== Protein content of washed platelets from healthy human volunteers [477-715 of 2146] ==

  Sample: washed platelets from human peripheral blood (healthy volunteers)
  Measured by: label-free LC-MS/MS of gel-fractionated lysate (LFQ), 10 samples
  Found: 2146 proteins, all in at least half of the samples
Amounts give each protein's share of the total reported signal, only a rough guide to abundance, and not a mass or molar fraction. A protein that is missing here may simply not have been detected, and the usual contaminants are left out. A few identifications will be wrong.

gene,accession,description,abundance (%),detected in
MACF1,H3BPE1,Microtubule actin crosslinking factor 1,0.018,10/10
GMPR,P36959,GMP reductase 1,0.018,10/10
TTR,P02766,Transthyretin,0.018,10/10
RAB6A,P20340,Ras-related protein Rab-6A,0.018,10/10
RAB2A,P61019,Ras-related protein Rab-2A,0.018,10/10
OTUB1,Q96FW1,Ubiquitin thioesterase OTUB1,0.018,10/10
RGS18,Q9NS28,Regulator of G-protein signaling 18,0.018,10/10
SLC4A1,P02730,Band 3 anion transport protein,0.018,10/10
AK3,Q9UIJ7,"GTP:AMP phosphotransferase AK3, mitochondrial",0.018,10/10
PDLIM5,Q96HC4,PDZ and LIM domain protein 5,0.018,10/10
LRRC59,Q96AG4,Leucine-rich repeat-containing protein 59,0.018,10/10
ERP29,P30040,Endoplasmic reticulum resident protein 29,0.018,10/10
APPL2,Q8NEU8,DCC-interacting protein 13-beta,0.017,10/10
COPB1,P53618,Coatomer subunit beta,0.017,10/10
IPO5,O00410,Importin-5,0.017,10/10
AARS1,P49588,"Alanine--tRNA ligase, cytoplasmic",0.017,10/10
CPT1A,P50416,"Carnitine O-palmitoyltransferase 1, liver isoform",0.017,10/10
ST13,P50502,Hsc70-interacting protein,0.017,10/10
IGLL5,B9A064,Immunoglobulin lambda-like polypeptide 5,0.017,10/10
AMPD2,Q01433,AMP deaminase 2,0.017,10/10
ATP5PD,O75947,"ATP synthase peripheral stalk subunit d, mitochondrial",0.017,10/10
SULT1A1,P50225,Sulfotransferase 1A1,0.017,10/10
LYPLA1,O75608,Acyl-protein thioesterase 1,0.017,10/10
COX5B,P10606,"Cytochrome c oxidase subunit 5B, mitochondrial",0.017,10/10
GARS1,P41250,Glycine--tRNA ligase,0.017,10/10
TUBA1A,Q71U36,Tubulin alpha-1A chain,0.017,10/10
CALM1,P62158,,0.017,10/10
UNC45A,Q9H3U1,Protein unc-45 homolog A,0.017,10/10
IMMT,Q16891,MICOS complex subunit MIC60,0.016,10/10
PLG,P00747,Plasminogen,0.016,10/10
FAH,P16930,Fumarylacetoacetase,0.016,10/10
RNH1,P13489,Ribonuclease inhibitor,0.016,10/10
CLINT1,Q14677,Clathrin interactor 1,0.016,10/10
HPRT1,P00492,Hypoxanthine-guanine phosphoribosyltransferase,0.016,10/10
S100A8,P05109,Protein S100-A8,0.016,10/10
TXNDC5,Q8NBS9,Thioredoxin domain-containing protein 5,0.016,10/10
PRUNE1,Q86TP1,Exopolyphosphatase PRUNE1,0.016,10/10
PRPS1,P60891,Ribose-phosphate pyrophosphokinase 1,0.016,10/10
PSME1,Q06323,Proteasome activator complex subunit 1,0.016,10/10
CASS4,Q9NQ75,Cas scaffolding protein family member 4,0.016,10/10
ATP5ME,P56385,"ATP synthase F(0) complex subunit e, mitochondrial",0.016,10/10
PRKAR2B,P31323,cAMP-dependent protein kinase type II-beta regulatory subunit,0.016,10/10
ROCK1,Q13464,Rho-associated protein kinase 1,0.016,10/10
PSMB8,P28062,Proteasome subunit beta type-8,0.016,10/10
ITPR1,Q14643,"Inositol 1,4,5-trisphosphate-gated calcium channel ITPR1",0.016,10/10
NCKAP1L,P55160,Nck-associated protein 1-like,0.016,10/10
XPO7,Q9UIA9,Exportin-7,0.016,10/10
STRAP,Q9Y3F4,Serine-threonine kinase receptor-associated protein,0.015,10/10
TGFB1I1,O43294,Transforming growth factor beta-1-induced transcript 1 protein,0.015,10/10
FCER1G,P30273,High affinity immunoglobulin epsilon receptor subunit gamma,0.015,10/10
PRKCD,Q05655,Protein kinase C delta type,0.015,10/10
ACOX1,Q15067,Peroxisomal acyl-coenzyme A oxidase 1,0.015,10/10
FN3K,Q9H479,Fructosamine-3-kinase,0.015,10/10
ABHD14B,Q96IU4,Putative protein-lysine deacylase ABHD14B,0.015,10/10
ATP8A1,Q9Y2Q0,Phospholipid-transporting ATPase IA,0.015,10/10
XPNPEP1,Q9NQW7,Xaa-Pro aminopeptidase 1,0.015,10/10
VPS35,Q96QK1,Vacuolar protein sorting-associated protein 35,0.015,10/10
STAT3,P40763,Signal transducer and activator of transcription 3,0.015,10/10
MOB1A,Q9H8S9,MOB kinase activator 1A,0.015,10/10
CLTA,P09496,Clathrin light chain A,0.015,10/10
PSMA2,P25787,Proteasome subunit alpha type-2,0.015,10/10
RTN3,O95197,Reticulon-3,0.015,10/10
AP2B1,P63010,AP-2 complex subunit beta,0.014,10/10
PRKG1,Q13976,cGMP-dependent protein kinase 1,0.014,10/10
PSMA3,P25788,Proteasome subunit alpha type-3,0.014,10/10
RAB1A,P62820,Ras-related protein Rab-1A,0.014,10/10
TARS1,P26639,"Threonine--tRNA ligase 1, cytoplasmic",0.014,10/10
PKHD1L1,Q86WI1,Fibrocystin-L,0.014,10/10
KALRN,O60229,Kalirin,0.014,10/10
FDPS,P14324,Farnesyl pyrophosphate synthase,0.014,10/10
ARAP1,Q96P48,"Arf-GAP with Rho-GAP domain, ANK repeat and PH domain-containing protein 1",0.014,10/10
BLMH,Q13867,Bleomycin hydrolase,0.014,9/10
GRHPR,Q9UBQ7,Glyoxylate reductase/hydroxypyruvate reductase,0.014,10/10
ANK1,P16157,Ankyrin-1,0.014,10/10
SEC22B,O75396,Vesicle-trafficking protein SEC22b,0.014,10/10
GATD3,P0DPI2,"Glutamine amidotransferase-like class 1 domain-containing protein 3, mitochondrial",0.014,10/10
DCTN1,Q14203,Dynactin subunit 1,0.014,10/10
GTPBP2,Q9BX10,GTP-binding protein 2,0.014,10/10
AHCY,P23526,Adenosylhomocysteinase,0.014,10/10
CYC1,P08574,"Cytochrome c1, heme protein, mitochondrial",0.013,10/10
SRI,C9J0K6,Sorcin,0.013,10/10
ERAP1,Q9NZ08,Endoplasmic reticulum aminopeptidase 1,0.013,10/10
ABI1,Q8IZP0,Abl interactor 1,0.013,10/10
TMX1,Q9H3N1,Thioredoxin-related transmembrane protein 1,0.013,10/10
PSMA4,P25789,Proteasome subunit alpha type-4,0.013,10/10
ASAP2,O43150,"Arf-GAP with SH3 domain, ANK repeat and PH domain-containing protein 2",0.013,10/10
NAPRT,Q6XQN6,Nicotinate phosphoribosyltransferase,0.013,10/10
CTSD,P07339,Cathepsin D,0.013,10/10
EIF2S3,P41091,Eukaryotic translation initiation factor 2 subunit 3,0.013,10/10
GBE1,Q04446,"1,4-alpha-glucan-branching enzyme",0.013,10/10
DDT,P30046,D-dopachrome decarboxylase,0.013,10/10
ARHGAP6,O43182,Rho GTPase-activating protein 6,0.013,10/10
LMAN2,Q12907,Vesicular integral-membrane protein VIP36,0.013,10/10
ACADM,B7Z9I1,,0.013,10/10
SLC25A11,Q02978,Mitochondrial 2-oxoglutarate/malate carrier protein,0.012,10/10
NDUFA4,O00483,Cytochrome c oxidase subunit NDUFA4,0.012,10/10
CCS,J3KNF4,Copper chaperone for superoxide dismutase,0.012,10/10
RAP1GDS1,P52306,Rap1 GTPase-GDP dissociation stimulator 1,0.012,10/10
PAFAH1B1,P43034,Platelet-activating factor acetylhydrolase IB subunit beta,0.012,10/10
SPTAN1,Q13813,"Spectrin alpha chain, non-erythrocytic 1",0.012,10/10
ACAT2,Q9BWD1,"Acetyl-CoA acetyltransferase, cytosolic",0.012,10/10
ESAM,Q96AP7,Endothelial cell-selective adhesion molecule,0.012,10/10
SDHA,P31040,"Succinate dehydrogenase [ubiquinone] flavoprotein subunit, mitochondrial",0.012,10/10
RAB21,Q9UL25,Ras-related protein Rab-21,0.012,10/10
PTPA,Q15257,Serine/threonine-protein phosphatase 2A activator,0.012,10/10
CPNE1,Q99829,Copine-1,0.012,9/10
ISOC1,Q96CN7,Isochorismatase domain-containing protein 1,0.012,10/10
DPP3,Q9NY33,Dipeptidyl peptidase 3,0.012,10/10
RAP1GAP2,Q684P5,Rap1 GTPase-activating protein 2,0.012,10/10
DCTN2,Q13561,Dynactin subunit 2,0.012,10/10
ETFA,P13804,"Electron transfer flavoprotein subunit alpha, mitochondrial",0.012,10/10
C2CD2L,O14523,Phospholipid transfer protein C2CD2L,0.012,10/10
TBCA,E5RIW3,Tubulin-specific chaperone A,0.012,10/10
SARS1,P49591,"Serine--tRNA ligase, cytoplasmic",0.012,10/10
GLO1,Q04760,Lactoylglutathione lyase,0.012,10/10
NT5C3A,Q9H0P0,Cytosolic 5'-nucleotidase 3A,0.012,10/10
AGL,P35573,Glycogen debranching enzyme,0.012,10/10
ETF1,P62495,Eukaryotic peptide chain release factor subunit 1,0.012,10/10
PSMD2,Q13200,26S proteasome non-ATPase regulatory subunit 2,0.012,10/10
USP14,P54578,Ubiquitin carboxyl-terminal hydrolase 14,0.012,10/10
FH,P07954,"Fumarate hydratase, mitochondrial",0.012,10/10
GNG5,P63218,Guanine nucleotide-binding protein G(I)/G(S)/G(O) subunit gamma-5,0.012,10/10
IPO7,O95373,Importin-7,0.011,10/10
RAB37,Q96AX2,Ras-related protein Rab-37,0.011,10/10
TSN,E9PGT1,Translin,0.011,10/10
GSS,P48637,Glutathione synthetase,0.011,10/10
SERPINE2,P07093,Glia-derived nexin,0.011,10/10
KRAS,P01116,GTPase KRas,0.011,10/10
TOR4A,Q9NXH8,Torsin-4A,0.011,10/10
SPTA1,P02549,"Spectrin alpha chain, erythrocytic 1",0.011,10/10
RRAS,P10301,Ras-related protein R-Ras,0.011,10/10
PSMB3,P49720,Proteasome subunit beta type-3,0.011,10/10
WARS1,P23381,"Tryptophan--tRNA ligase, cytoplasmic",0.011,10/10
ARF4,P18085,ADP-ribosylation factor 4,0.011,9/10
FLOT1,O75955,Flotillin-1,0.011,10/10
PTBP1,P26599,Polypyrimidine tract-binding protein 1,0.011,10/10
AHCYL2,Q96HN2,Adenosylhomocysteinase 3,0.011,10/10
CYRIB,Q9NUQ9,CYFIP-related Rac1 interactor B,0.011,10/10
ATP6V1B2,P21281,"V-type proton ATPase subunit B, brain isoform",0.011,10/10
NHLRC2,Q8NBF2,NHL repeat-containing protein 2,0.011,10/10
TUBB8,Q3ZCM7,Tubulin beta-8 chain,0.011,10/10
DAPP1,Q9UN19,Dual adapter for phosphotyrosine and 3-phosphotyrosine and 3-phosphoinositide,0.011,10/10
RAB18,Q9NP72,Ras-related protein Rab-18,0.011,10/10
GET3,O43681,ATPase GET3,0.011,10/10
PRKCA,P17252,Protein kinase C alpha type,0.011,10/10
PRKCSH,P14314,Glucosidase 2 subunit beta,0.011,10/10
KIF5B,P33176,Kinesin-1 heavy chain,0.011,10/10
HSD17B12,Q53GQ0,Very-long-chain 3-oxoacyl-CoA reductase,0.011,10/10
PMVK,Q15126,Phosphomevalonate kinase,0.011,10/10
ESYT2,A0FGR8,Extended synaptotagmin-2,0.011,10/10
UBE2V1,Q13404,Ubiquitin-conjugating enzyme E2 variant 1,0.011,10/10
SFXN3,Q9BWM7,Sideroflexin-3,0.011,10/10
PSMC6,P62333,26S proteasome regulatory subunit 10B,0.01,10/10
PSMB2,P49721,Proteasome subunit beta type-2,0.01,10/10
DOCK5,Q9H7D0,Dedicator of cytokinesis protein 5,0.01,10/10
PLCG2,P16885,"1-phosphatidylinositol 4,5-bisphosphate phosphodiesterase gamma-2",0.01,10/10
CAB39,Q9Y376,Calcium-binding protein 39,0.01,10/10
HYOU1,E9PL22,,0.01,10/10
TPT1,P13693,Translationally-controlled tumor protein,0.01,10/10
ACO1,P21399,Cytoplasmic aconitate hydratase,0.01,10/10
CMIP,Q8IY22,C-Maf-inducing protein,0.01,10/10
UBE2D3,P61077,Ubiquitin-conjugating enzyme E2 D3,0.01,10/10
PTP4A2,Q12974,Protein tyrosine phosphatase type IVA 2,0.01,10/10
UBE2V2,Q15819,Ubiquitin-conjugating enzyme E2 variant 2,0.01,10/10
PPP2CA,P67775,Serine/threonine-protein phosphatase 2A catalytic subunit alpha isoform,0.01,10/10
IST1,P53990,IST1 homolog,0.01,10/10
SQOR,Q9Y6N5,"Sulfide:quinone oxidoreductase, mitochondrial",0.01,10/10
JAM3,Q9BX67,Junctional adhesion molecule C,0.01,10/10
PTPN12,Q05209,Tyrosine-protein phosphatase non-receptor type 12,0.01,10/10
HNRNPK,P61978,Heterogeneous nuclear ribonucleoprotein K,0.01,10/10
ACP1,P24666,Low molecular weight phosphotyrosine protein phosphatase,0.01,10/10
PPM1F,P49593,Protein phosphatase 1F,0.01,10/10
ATL3,Q6DD88,Atlastin-3,0.01,10/10
ALDH16A1,Q8IZ83,Aldehyde dehydrogenase family 16 member A1,0.0099,9/10
PSMD6,Q15008,26S proteasome non-ATPase regulatory subunit 6,0.0099,10/10
COPG1,Q9Y678,Coatomer subunit gamma-1,0.0099,10/10
IMPA1,P29218,Inositol monophosphatase 1,0.0099,10/10
RHEB,Q15382,GTP-binding protein Rheb,0.0099,10/10
VTN,P04004,Vitronectin,0.0099,10/10
CA13,Q8N1Q1,Carbonic anhydrase 13,0.0098,10/10
UQCRFS1,P47985,"Cytochrome b-c1 complex subunit Rieske, mitochondrial",0.0097,10/10
ABHD11,Q8NFV4,sn-1-specific diacylglycerol lipase ABHD11,0.0097,10/10
GRAP2,O75791,GRB2-related adapter protein 2,0.0097,10/10
NUTF2,P61970,Nuclear transport factor 2,0.0097,10/10
COX6B1,P14854,Cytochrome c oxidase subunit 6B1,0.0097,10/10
RHOG,P84095,Rho-related GTP-binding protein RhoG,0.0097,10/10
PSMB4,P28070,Proteasome subunit beta type-4,0.0096,10/10
MTHFD1,P11586,"C-1-tetrahydrofolate synthase, cytoplasmic",0.0096,10/10
PSME2,Q9UL46,Proteasome activator complex subunit 2,0.0096,10/10
COPE,O14579,Coatomer subunit epsilon,0.0095,10/10
GLOD4,Q9HC38,Glyoxalase domain-containing protein 4,0.0095,10/10
NUCB1,Q02818,Nucleobindin-1,0.0095,9/10
FKBP2,P26885,Peptidyl-prolyl cis-trans isomerase FKBP2,0.0094,10/10
CRLF3,Q8IUI8,Cytokine receptor-like factor 3,0.0094,10/10
CD226,Q15762,CD226 antigen,0.0094,10/10
PRKACA,P17612,cAMP-dependent protein kinase catalytic subunit alpha,0.0094,10/10
LMAN1,P49257,Protein ERGIC-53,0.0094,10/10
ECHS1,P30084,"Enoyl-CoA hydratase, mitochondrial",0.0093,10/10
VPS13A,Q96RL7,Intermembrane lipid transfer protein VPS13A,0.0093,10/10
MYO18A,Q92614,Unconventional myosin-XVIIIa,0.0092,10/10
RAB39A,Q14964,Ras-related protein Rab-39A,0.0092,9/10
ASAP1,Q9ULH1,"Arf-GAP with SH3 domain, ANK repeat and PH domain-containing protein 1",0.0092,10/10
PAK2,Q13177,Serine/threonine-protein kinase PAK 2,0.0091,10/10
HSP90AB2P,Q58FF8,Putative heat shock protein HSP 90-beta 2,0.0091,10/10
FLOT2,Q14254,Flotillin-2,0.0091,10/10
OPA1,O60313,"Dynamin-like GTPase OPA1, mitochondrial",0.0091,9/10
HSPA4,P34932,Heat shock 70 kDa protein 4,0.0091,10/10
USP5,P45974,Ubiquitin carboxyl-terminal hydrolase 5,0.0091,10/10
TICAM2,Q86XR7,TIR domain-containing adapter molecule 2,0.0091,10/10
NHERF1,O14745,Na(+)/H(+) exchange regulatory cofactor NHE-RF1,0.009,10/10
EEF2,P13639,Elongation factor 2,0.009,10/10
DOK3,D6RAM3,Docking protein 3,0.009,10/10
TANGO2,Q6ICL3,Transport and Golgi organization protein 2 homolog,0.009,10/10
SHMT2,P34897,"Serine hydroxymethyltransferase, mitochondrial",0.0089,9/10
AKR1B1,P15121,Aldo-keto reductase family 1 member B1,0.0089,10/10
BSG,P35613,Basigin,0.0089,10/10
TMEM63A,O94886,Mechanosensitive cation channel TMEM63A,0.0088,10/10
GCLM,P48507,Glutamate--cysteine ligase regulatory subunit,0.0088,10/10
KIAA0513,O60268,Uncharacterized protein KIAA0513,0.0088,10/10
XPO1,O14980,Exportin-1,0.0088,10/10
UBR4,Q5T4S7,E3 ubiquitin-protein ligase UBR4,0.0088,10/10
EML2,O95834,Echinoderm microtubule-associated protein-like 2,0.0088,10/10
CLEC1B,Q9P126,C-type lectin domain family 1 member B,0.0087,10/10
PAICS,P22234,Bifunctional phosphoribosylaminoimidazole carboxylase/phosphoribosylaminoimidazole succinocarboxamide synthetase,0.0087,10/10
CAMK1,Q14012,Calcium/calmodulin-dependent protein kinase type 1,0.0087,10/10
PABPC1,P11940,Polyadenylate-binding protein 1,0.0087,10/10
HINT1,P49773,Adenosine 5'-monophosphoramidase HINT1,0.0087,10/10
PLS3,P13797,Plastin-3,0.0086,10/10
DYNLL2,Q96FJ2,"Dynein light chain 2, cytoplasmic",0.0086,10/10
TMED9,Q9BVK6,Transmembrane emp24 domain-containing protein 9,0.0086,10/10
AP3B1,O00203,AP-3 complex subunit beta-1,0.0086,10/10
SLC9A9,Q8IVB4,Sodium/hydrogen exchanger 9,0.0086,10/10
PEAR1,Q5VY43,Platelet endothelial aggregation receptor 1,0.0086,9/10
H2AC14,Q99878,Histone H2A type 1-J,0.0085,10/10
FAM162A,F8W7Q4,Protein FAM162A,0.0085,10/10
STX7,O15400,Syntaxin-7,0.0085,10/10
FABP5,Q01469,Fatty acid-binding protein 5,0.0084,10/10
ASL,P04424,Argininosuccinate lyase,0.0084,9/10
SSBP1,Q04837,"Single-stranded DNA-binding protein, mitochondrial",0.0084,10/10